PF3D7_0409500 – NAD(P)-binding protein, putative in Plasmodium falciparum

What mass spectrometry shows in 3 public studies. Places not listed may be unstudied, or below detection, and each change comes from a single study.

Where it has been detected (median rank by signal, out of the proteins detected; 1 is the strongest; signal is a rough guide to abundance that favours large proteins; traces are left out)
- gametocytes: #500 of 4300 (1 study)
- cultured cells: #1700 of 3800 (2 studies, 1700 to 1800)
- asexual blood stage (Plasmodium falciparum with Homo sapiens): #3400 of 5900 (1 study)

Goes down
- Plasmodium falciparum gametocytes in cultured human red blood cells; GD1 knockout vs wild type, day 3: 1.8x (n=5)
- Plasmodium falciparum gametocytes in cultured human red blood cells; GD1 knockout vs wild type, day 5: 2.4x (n=5)